# tRNA (cytidine(32)/guanosine(34)-2'-O)-methyltransferase (Ftsj1), Mus musculus

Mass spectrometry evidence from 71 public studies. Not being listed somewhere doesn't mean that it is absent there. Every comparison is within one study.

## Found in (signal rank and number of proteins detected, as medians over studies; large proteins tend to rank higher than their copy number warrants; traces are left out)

• LM3 cells	rank 2200 of 5800 (1 study)
• spinal cord stem cell cultures	rank 2800 of 7700 (1 study)
• CD8+ T cells	rank 3000 of 7400 (6 studies, 2000 to 5000)
• cultured microglia	rank 3000 of 7000 (1 study)
• IMG microglial cells	rank 3300 of 8100 (1 study)
• T cells	rank 3300 of 7400 (1 study)
• posterior presomitic mesoderm	rank 3300 of 7400 (1 study)
• neural progenitor cells	rank 3000 of 6300 (1 study)
• somites	rank 3300 of 7500 (1 study)
• anterior presomitic mesoderm	rank 3400 of 7500 (1 study)
• primary myoblasts	rank 3000 of 6000 (1 study)
• Ba/F3 cells	rank 3000 of 5700 (1 study)
• embryonic stem cells	rank 2900 of 5300 (8 studies, middle half 2600 to 3200)
• NIH-3T3 cells	rank 3300 of 6800 (1 study)
• fibroblasts	rank 2800 of 4800 (1 study)
• brown adipose tissue	rank 3000 of 5300 (1 study)
• Th2 cells	rank 3500 of 7200 (1 study)
• BV-2 cells	rank 3500 of 7100 (2 studies, 3100 to 3900)
• head	rank 3400 of 5800 (1 study)
• pluripotent stem cells	rank 3900 of 7000 (1 study)
• blood progenitor cells	rank 4300 of 8300 (1 study)
• neocortex	rank 3400 of 5100 (1 study)
• Hoxb8 progenitor cells	rank 3300 of 4800 (1 study)
• neuroblastoma tumor	rank 4300 of 8200 (2 studies, 3700 to 4900)
• gastruloids	rank 3500 of 5500 (1 study)
• embryonic fibroblasts	rank 4000 of 6900 (8 studies, middle half 3800 to 4200)
• testis	rank 4800 of 9600 (2 studies, 4000 to 5600)
• pancreas	rank 4400 of 7900 (1 study)
• preosteoclasts	rank 3700 of 5600 (1 study)
• B cells	rank 4100 of 6800 (2 studies, 3600 to 4700)
• activated B cells	rank 4400 of 7800 (2 studies, 4200 to 4600)
• colon	rank 4400 of 7500 (1 study)
• mast cells	rank 4200 of 6600 (1 study)
• C2C12 cells	rank 4400 of 7200 (1 study)
• embryo	rank 3900 of 5700 (1 study)
• cytotoxic T cells	rank 4300 of 6700 (4 studies, 1500 to 4400)
• CGR8 cells	rank 4100 of 6000 (1 study)
• cortical neurons	rank 4100 of 6000 (1 study)
• microglia	rank 4500 of 7000 (1 study)
• pancreatic cancer cells	rank 4600 of 7100 (1 study)
• CD4+ T cells	rank 4400 of 6600 (2 studies, 3600 to 5200)
• ML-1 cells	rank 4600 of 7100 (1 study)
• Hepa 1-6 cells	rank 4900 of 7800 (1 study)
• bone marrow-derived macrophages	rank 4700 of 7100 (2 studies, 4000 to 5500)
• ovary	rank 5200 of 7900 (1 study)
• hepatoma cells	rank 5500 of 8600 (1 study)

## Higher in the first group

• activated vs naive — primary B cells from mouse lymph nodes — 3-fold (n=3)
• LPS and IL-4 (24 h) vs naive — CD19+ B cells sorted from lymph nodes of adult C57BL/6 mice — 3.8-fold (n=3)
• anti-CD40 (40 h) vs naive — B cells purified from lymph nodes of adult C57BL/6 mice — 2.7-fold (n=3)
• anti-CD40 + IL-4 (40 h) vs naive — B cells purified from lymph nodes of adult C57BL/6 mice — 3.5-fold (n=3)
• anti-IgM (40 h) vs naive — B cells purified from lymph nodes of adult C57BL/6 mice — 4.5-fold (n=3)
• anti-IgM + anti-CD40 (40 h) vs naive — B cells purified from lymph nodes of adult C57BL/6 mice — 5-fold (n=3); this study has 2 more such comparisons
• CD3/CD28 stimulation for 48 h vs not stimulated, Foxk1 knockout — CD8+ T cells from wild-type mice — 2.1-fold (n=4)
• serum/LIF steady state vs 2iL ground state — mouse E14Tg2a embryonic stem cells — 1.9-fold (n=3)

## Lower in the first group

• 4 weeks vs 1 week of age — brain of C57BL/6J mice — 1.9-fold (n=9)
• NMDA-induced chemical LTD vs untreated — primary cortical neurons cultured from E16.5 C57BL/6 mouse embryos — 1.3-fold (n=4)
• 6-AN/Cys@ZIF-8 (24 h) vs untreated — mouse Hepa1-6 hepatoma cells — 1.6-fold (n=4)
• Pam3CSK4 priming then transfected Kdo2-lipid A vs untreated — immortalized bone-marrow-derived macrophages from mice — quantified only in Untreated (n=3)
• Slc6a6 (TauT) knockout vs wild type — Lin-negative leukemia stem cells sorted from spleens of leukemic mice — 2-fold (n=5)
• 8 weeks vs 4 weeks of age — spleen of C57BL/6J mice — 1.7-fold (n=10)
• hypoxia vs normoxia, wild type — murine T cells — 1.6-fold (n=4)